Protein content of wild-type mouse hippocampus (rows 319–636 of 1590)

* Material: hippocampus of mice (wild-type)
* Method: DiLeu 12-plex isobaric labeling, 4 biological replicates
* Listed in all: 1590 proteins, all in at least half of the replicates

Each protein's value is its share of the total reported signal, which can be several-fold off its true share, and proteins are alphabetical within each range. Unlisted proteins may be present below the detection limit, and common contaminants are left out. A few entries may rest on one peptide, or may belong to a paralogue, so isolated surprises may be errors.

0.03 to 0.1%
* Long-chain specific acyl-CoA dehydrogenase, mitochondrial (Acadl)
* Acetyl-CoA acetyltransferase, cytosolic (Acat2)
* Cytosolic acyl coenzyme A thioester hydrolase (Acot7)
* Alpha-actinin-4 (Actn4)
* Acylglycerol kinase, mitochondrial (Agk)
* S-adenosylhomocysteine hydrolase-like protein 1 (Ahcyl1)
* Adenylate kinase isoenzyme 1 (Ak1)
* Adenylate kinase 4, mitochondrial (Ak4)
* Aldo-keto reductase family 1 member B1 (Akr1b1)
* Aldehyde dehydrogenase, mitochondrial (Aldh2)
* Succinate-semialdehyde dehydrogenase, mitochondrial (Aldh5a1)
* Methylmalonate-semialdehyde/malonate-semialdehyde dehydrogenase [acylating], mitochondrial (Aldh6a1)
* Alpha-aminoadipic semialdehyde dehydrogenase (Aldh7a1)
* AMP deaminase 2 (Ampd2)
* Ankyrin-3 (Ank3)
* Ankyrin repeat and sterile alpha motif domain-containing protein 1B (Anks1b)
* Annexin A7 (Anxa7)
* AP-1 complex subunit beta-1 (Ap1b1)
* AP-3 complex subunit beta-2 (Ap3b2)
* Apolipoprotein A-I (Apoa1)
* Amyloid-beta precursor protein (App)
* ADP-ribosylation factor 5 (Arf5)
* Rho GDP-dissociation inhibitor 1 (Arhgdia)
* ADP-ribosylation factor-like protein 8B (Arl8b)
* Actin-related protein 2/3 complex subunit 1A (Arpc1a)
* Actin-related protein 2/3 complex subunit 4 (Arpc4)
* Actin-related protein 2/3 complex subunit 5-like protein (Arpc5l)
* Isoaspartyl peptidase/L-asparaginase (Asrgl1)
* Argininosuccinate synthase (Ass1)
* Bifunctional purine biosynthesis protein ATIC (Atic)
* Atlastin-1 (Atl1)
* Plasma membrane calcium-transporting ATPase 4 (Atp2b4)
* ATP synthase F(1) complex subunit gamma, mitochondrial (Atp5f1c)
* ATP synthase F(0) complex subunit j, mitochondrial (Atp5mj)
* ATP synthase peripheral stalk subunit b, mitochondrial (Atp5pb)
* ATP synthase peripheral stalk subunit d, mitochondrial (Atp5pd)
* ATP synthase peripheral stalk subunit OSCP, mitochondrial (Atp5po)
* V-type proton ATPase subunit G 2 (Atp6v1g2)
* Methylglutaconyl-CoA hydratase, mitochondrial (Auh)
* BAR/IMD domain-containing adapter protein 2 (Baiap2)
* Breast carcinoma-amplified sequence 1 homolog (Bcas1)
* D-beta-hydroxybutyrate dehydrogenase, mitochondrial (Bdh1)
* 3'(2'),5'-bisphosphate nucleotidase 1 (Bpnt1)
* Calcium-binding protein 39 (Cab39)
* Voltage-dependent calcium channel subunit alpha-2/delta-1 (Cacna2d1)
* Voltage-dependent calcium channel gamma-8 subunit (Cacng8)
* Cell adhesion molecule 3 (Cadm3)
* Calbindin (Calb1)
* Calcium/calmodulin-dependent protein kinase type 1D (Camk1d)
* Calnexin (Canx)
* Adenylyl cyclase-associated protein 2 (Cap2)
* F-actin-capping protein subunit beta (Capzb)
* Peripheral plasma membrane protein CASK (Cask)
* Caskin-1 (Caskin1)
* Carbonyl reductase [NADPH] 1 (Cbr1)
* T-complex protein 1 subunit gamma (Cct3)
* T-complex protein 1 subunit epsilon (Cct5)
* T-complex protein 1 subunit eta (Cct7)
* Cyclin-dependent kinase 5 (Cdk5)
* Centromere protein V (Cenpv)
* MICOS complex subunit Mic19 (Chchd3)
* CDGSH iron-sulfur domain-containing protein 1 (Cisd1)
* Clathrin light chain A (Clta)
* Clathrin light chain B (Cltb)
* Coronin-1B (Coro1b)
* Cytochrome c oxidase subunit 5A, mitochondrial (Cox5a)
* Cytochrome c oxidase subunit 6B1 (Cox6b1)
* Carboxypeptidase E (Cpe)
* Adapter molecule crk (Crk)
* Casein kinase II subunit alpha (Csnk2a1)
* Catenin alpha-2 (Ctnna2)
* Src substrate cortactin (Cttn)
* Cytochrome c1, heme protein, mitochondrial (Cyc1)
* Aspartate--tRNA ligase, cytoplasmic (Dars1)
* Serine/threonine-protein kinase DCLK1 (Dclk1)
* Dynactin subunit 1 (Dctn1)
* Dynactin subunit 2 (Dctn2)
* Spliceosome RNA helicase Ddx39b (Ddx39b)
* Disks large homolog 1 (Dlg1)
* Disks large homolog 2 (Dlg2)
* Disks large homolog 3 (Dlg3)
* Dihydrolipoyllysine-residue succinyltransferase component of 2-oxoglutarate dehydrogenase complex, mitochondrial (Dlst)
* Destrin (Dstn)
* Cytoplasmic dynein 1 light intermediate chain 1 (Dync1li1)
* Dynein light chain 2, cytoplasmic (Dynll2)
* Elongation factor 1-alpha 2 (Eef1a2)
* EF-hand domain-containing protein D2 (Efhd2)
* EH domain-containing protein 3 (Ehd3)
* Eukaryotic translation initiation factor 2 subunit 3, X-linked (Eif2s3x)
* ELAV-like protein 1 (Elavl1)
* Endonuclease domain-containing 1 protein (Endod1)
* Band 4.1-like protein 2 (Epb41l2)
* Epsin-1 (Epn1)
* ERC protein 2 (Erc2)
* Electron transfer flavoprotein subunit alpha, mitochondrial (Etfa)
* Electron transfer flavoprotein subunit beta (Etfb)
* Electron transfer flavoprotein-ubiquinone oxidoreductase, mitochondrial (Etfdh)
* Ezrin (Ezr)
* Phenylalanine--tRNA ligase beta subunit (Farsb)
* Peptidyl-prolyl cis-trans isomerase FKBP4 (Fkbp4)
* Flotillin-1 (Flot1)
* Flotillin-2 (Flot2)
* Ras GTPase-activating protein-binding protein 2 (G3bp2)
* Gamma-aminobutyric acid receptor subunit alpha-1 (Gabra1)
* Neutral alpha-glucosidase AB (Ganab)
* Glycine--tRNA ligase (Gars1)
* Rab GDP dissociation inhibitor beta (Gdi2)
* ARF GTPase-activating protein GIT1 (Git1)
* Lactoylglutathione lyase (Glo1)
* Guanine nucleotide-binding protein subunit alpha-11 (Gna11)
* Guanine nucleotide-binding protein G(i) subunit alpha-2 (Gnai2)
* Guanine nucleotide-binding protein G(I)/G(S)/G(T) subunit beta-2 (Gnb2)
* Guanine nucleotide-binding protein G(I)/G(S)/G(O) subunit gamma-12 (Gng12)
* Neuronal membrane glycoprotein M6-b (Gpm6b)
* Growth factor receptor-bound protein 2 (Grb2)
* Glutamate receptor 1 (Gria1)
* Glutamate receptor ionotropic, NMDA 1 (Grin1)
* Metabotropic glutamate receptor 2 (Grm2)
* Metabotropic glutamate receptor 5 (Grm5)
* Glutathione reductase, mitochondrial (Gsr)
* Glutathione S-transferase P 1 (Gstp1)
* Histone H2AX (H2ax)
* Histone H2B type 1-C/E/G (H2bc4)
* Histone H3.3 (H3-3a)
* Hydroxyacylglutathione hydrolase, mitochondrial (Hagh)
* Adenosine 5'-monophosphoramidase HINT1 (Hint1)
* Heterogeneous nuclear ribonucleoprotein A0 (Hnrnpa0)
* Heterogeneous nuclear ribonucleoprotein A1 (Hnrnpa1)
* Heterogeneous nuclear ribonucleoprotein A3 (Hnrnpa3)
* Heterogeneous nuclear ribonucleoproteins C1/C2 (Hnrnpc)
* Heterogeneous nuclear ribonucleoprotein M (Hnrnpm)
* Homer protein homolog 1 (Homer1)
* Heterochromatin protein 1-binding protein 3 (Hp1bp3)
* Heat shock 70 kDa protein 1A (Hspa1a)
* Isocitrate dehydrogenase [NADP] cytoplasmic (Idh1)
* Immunoglobulin superfamily member 8 (Igsf8)
* IQ motif and SEC7 domain-containing protein 1 (Iqsec1)
* Inositol-trisphosphate 3-kinase A (Itpka)
* Kelch repeat and BTB domain-containing protein 11 (Kbtbd11)
* Voltage-gated potassium channel subunit beta-2 (Kcnab2)
* Far upstream element-binding protein 2 (Khsrp)
* Uncharacterized protein KIAA0513 (Kiaa0513)
* Kinesin-like protein KIF21A (Kif21a)
* Kinesin-like protein KIF2A (Kif2a)
* Kinesin heavy chain isoform 5C (Kif5c)
* Neural cell adhesion molecule L1 (L1cam)
* LIM and SH3 domain protein 1 (Lasp1)
* Mitochondrial proton/calcium exchanger protein (Letm1)
* Leucine-rich glioma-inactivated protein 1 (Lgi1)
* Prelamin-A/C (Lmna)
* Leukotriene A-4 hydrolase (Lta4h)
* Lymphocyte antigen 6H (Ly6h)
* Core histone macro-H2A.1 (Macroh2a1)
* Dual specificity mitogen-activated protein kinase kinase 1 (Map2k1)
* Microtubule-associated protein 4 (Map4)
* Microtubule-associated protein RP/EB family member 3 (Mapre3)
* Calcium uniporter protein, mitochondrial (Mcu)
* Myelin-associated oligodendrocyte basic protein (Mobp)
* Mitochondrial pyruvate carrier 2 (Mpc2)
* MAGUK p55 subfamily member 2 (Mpp2)
* Mitochondrial amidoxime reducing component 2 (Mtarc2)
* NADH-ubiquinone oxidoreductase chain 5 (Mtnd5)
* Myosin-10 (Myh10)
* Myosin light polypeptide 6 (Myl6)
* ATP-dependent (S)-NAD(P)H-hydrate dehydratase (Naxd)
* NAD(P)H-hydrate epimerase (Naxe)
* NADH dehydrogenase [ubiquinone] 1 alpha subcomplex subunit 10, mitochondrial (Ndufa10)
* Cytochrome c oxidase subunit NDUFA4 (Ndufa4)
* NADH dehydrogenase [ubiquinone] 1 alpha subcomplex subunit 7 (Ndufa7)
* NADH dehydrogenase [ubiquinone] 1 beta subcomplex subunit 5, mitochondrial (Ndufb5)
* NADH dehydrogenase [ubiquinone] 1 subunit C2 (Ndufc2)
* NADH dehydrogenase [ubiquinone] iron-sulfur protein 3, mitochondrial (Ndufs3)
* NADH dehydrogenase [ubiquinone] iron-sulfur protein 6, mitochondrial (Ndufs6)
* NADH dehydrogenase [ubiquinone] iron-sulfur protein 8, mitochondrial (Ndufs8)
* Adaptin ear-binding coat-associated protein 1 (Necap1)
* Neurofilament heavy polypeptide (Nefh)
* Non-POU domain-containing octamer-binding protein (Nono)
* Nucleophosmin (Npm1)
* Neuronal pentraxin receptor (Nptxr)
* Ornithine aminotransferase, mitochondrial (Oat)
* Obg-like ATPase 1 (Ola1)
* Oligodendrocyte-myelin glycoprotein (Omg)
* Dynamin-like GTPase OPA1, mitochondrial (Opa1)
* Succinyl-CoA:3-ketoacid coenzyme A transferase 1, mitochondrial (Oxct1)
* Protein disulfide-isomerase (P4hb)
* Polyadenylate-binding protein 1 (Pabpc1)
* Platelet-activating factor acetylhydrolase IB subunit beta (Pafah1b1)
* Platelet-activating factor acetylhydrolase IB subunit alpha2 (Pafah1b2)
* Serine/threonine-protein kinase PAK 1 (Pak1)
* Paralemmin-1 (Palm)
* Poly(rC)-binding protein 1 (Pcbp1)
* Protein-L-isoaspartate(D-aspartate) O-methyltransferase (Pcmt1)
* ProSAAS (Pcsk1n)
* cGMP-dependent 3',5'-cyclic phosphodiesterase (Pde2a)
* Pyruvate dehydrogenase protein X component, mitochondrial (Pdhx)
* Pyridoxal kinase (Pdxk)
* Chronophin (Pdxp)
* Astrocytic phosphoprotein PEA-15 (Pea15)
* ATP-dependent 6-phosphofructokinase, liver type (Pfkl)
* Prohibitin 1 (Phb1)
* PHD finger protein 24 (Phf24)
* D-3-phosphoglycerate dehydrogenase (Phgdh)
* Phosphatidylinositol 4-phosphate 5-kinase type-1 gamma (Pip5k1c)
* Plastin-3 (Pls3)
* Peptidyl-prolyl cis-trans isomerase B (Ppib)
* Peptidyl-prolyl cis-trans isomerase D (Ppid)
* Protein phosphatase 1E (Ppm1e)
* Protein phosphatase 1 regulatory subunit 7 (Ppp1r7)
* Neurabin-2 (Ppp1r9b)
* Serine/threonine-protein phosphatase 2A 55 kDa regulatory subunit B alpha isoform (Ppp2r2a)
* Serine/threonine-protein phosphatase 2B catalytic subunit beta isoform (Ppp3cb)
* Peroxiredoxin-1 (Prdx1)
* Peroxiredoxin-2 (Prdx2)
* Thioredoxin-dependent peroxide reductase, mitochondrial (Prdx3)
* Peroxiredoxin-5, mitochondrial (Prdx5)
* Peroxiredoxin-6 (Prdx6)
* cAMP-dependent protein kinase catalytic subunit alpha (Prkaca)
* cAMP-dependent protein kinase type II-beta regulatory subunit (Prkar2b)
* Protein kinase C epsilon type (Prkce)
* Major prion protein (Prnp)
* Ribose-phosphate pyrophosphokinase 1 (Prps1)
* Peroxiredoxin-like 2A (Prxl2a)
* Proteasome subunit alpha type-1 (Psma1)
* Proteasome subunit alpha type-3 (Psma3)
* Proteasome subunit alpha type-6 (Psma6)
* Proteasome subunit beta type-5 (Psmb5)
* Proteasome subunit beta type-6 (Psmb6)
* 26S proteasome non-ATPase regulatory subunit 2 (Psmd2)
* 26S proteasome non-ATPase regulatory subunit 5 (Psmd5)
* Prostaglandin E synthase 3 (Ptges3)
* Protein-tyrosine kinase 2-beta (Ptk2b)
* Receptor-type tyrosine-protein phosphatase S (Ptprs)
* Transcriptional activator protein Pur-alpha (Pura)
* Transcriptional regulator protein Pur-beta (Purb)
* Glycogen phosphorylase, muscle form (Pygm)
* Dihydropteridine reductase (Qdpr)
* Ras-related protein Rab-11A (Rab11a)
* Ras-related protein Rab-1A (Rab1a)
* Ras-related protein Rab-5C (Rab5c)
* Small ribosomal subunit protein RACK1 (Rack1)
* Ras-related protein Rap-2b (Rap2b)
* RNA binding motif protein, X-linked-like-1 (Rbmxl1)
* Transforming protein RhoA (Rhoa)
* Rho-related GTP-binding protein RhoB (Rhob)
* Rho-associated protein kinase 2 (Rock2)
* Protein rogdi homolog (Rogdi)
* Large ribosomal subunit protein uL16 (Rpl10)
* Large ribosomal subunit protein uL11 (Rpl12)
* Large ribosomal subunit protein eL15 (Rpl15)
* Large ribosomal subunit protein eL20 (Rpl18a)
* Large ribosomal subunit protein uL14 (Rpl23)
* Large ribosomal subunit protein eL27 (Rpl27)
* Large ribosomal subunit protein eL28 (Rpl28)
* Large ribosomal subunit protein eL31 (Rpl31)
* Large ribosomal subunit protein eL32 (Rpl32)
* Large ribosomal subunit protein uL4 (Rpl4)
* Large ribosomal subunit protein uL18 (Rpl5)
* Large ribosomal subunit protein eL6 (Rpl6)
* Large ribosomal subunit protein uL30 (Rpl7)
* Large ribosomal subunit protein eL8 (Rpl7a)
* Large ribosomal subunit protein uL2 (Rpl8)
* Small ribosomal subunit protein uS17 (Rps11)
* Small ribosomal subunit protein eS12 (Rps12)
* Small ribosomal subunit protein uS13 (Rps18)
* Small ribosomal subunit protein eS19 (Rps19)
* Small ribosomal subunit protein uS12 (Rps23)
* Reticulon-3 (Rtn3)
* Reticulon-4 (Rtn4)
* Protein RUFY3 (Rufy3)
* Ryanodine receptor 2 (Ryr2)
* Sorting and assembly machinery component 50 homolog (Samm50)
* Secretory carrier-associated membrane protein 1 (Scamp1)
* Protein transport protein Sec31A (Sec31a)
* Neuronal-specific septin-3 (Septin3)
* Septin-6 (Septin6)
* Splicing factor, proline- and glutamine-rich (Sfpq)
* Endophilin-B2 (Sh3glb2)
* Protein shisa-7 (Shisa7)
* Excitatory amino acid transporter 1 (Slc1a3)
* Mitochondrial glutamate carrier 2 (Slc25a18)
* Mitochondrial outer membrane protein SLC25A46 (Slc25a46)
* Choline transporter-like protein 1 (Slc44a1)
* Electrogenic sodium bicarbonate cotransporter 1 (Slc4a4)
* Sodium/calcium exchanger 1 (Slc8a1)
* Alpha-synuclein (Snca)
* Beta-synuclein (Sncb)
* Staphylococcal nuclease domain-containing protein 1 (Snd1)
* Sorting nexin-12 (Snx12)
* Hsc70-interacting protein (St13)
* Stathmin (Stmn1)
* Serine-threonine kinase receptor-associated protein (Strap)
* Heterogeneous nuclear ribonucleoprotein Q (Syncrip)
* Synaptogyrin-3 (Syngr3)
* Synaptopodin (Synpo)
* Synaptophysin (Syp)
* Transgelin-3 (Tagln3)
* Tubulin-folding cofactor B (Tbcb)
* Transcription elongation factor A protein-like 3 (Tceal3)
* T-complex protein 1 subunit alpha (Tcp1)
* Very-long-chain enoyl-CoA reductase (Tecr)
* Serotransferrin (Tf)
* Toll-interacting protein (Tollip)
* TOM1-like protein 2 (Tom1l2)
* Tropomyosin alpha-1 chain (Tpm1)
* Tripeptidyl-peptidase 2 (Tpp2)
* Tetraspanin-2 (Tspan2)
* Ubiquitin-conjugating enzyme E2 N (Ube2n)
* Ubiquitin-conjugating enzyme E2 variant 2 (Ube2v2)
* Cytochrome b-c1 complex subunit 7 (Uqcrb)
* Cytochrome b-c1 complex subunit Rieske, mitochondrial (Uqcrfs1)
* Cytochrome b-c1 complex subunit 8 (Uqcrq)
* Ubiquitin carboxyl-terminal hydrolase 5 (Usp5)
* Vesicle-associated membrane protein 2 (Vamp2)
* Vesicle-associated membrane protein-associated protein A (Vapa)
* Vacuolar protein sorting-associated protein 29 (Vps29)
* WAS/WASL-interacting protein family member 3 (Wipf3)
* 14-3-3 protein gamma (Ywhag)
* 14-3-3 protein eta (Ywhah)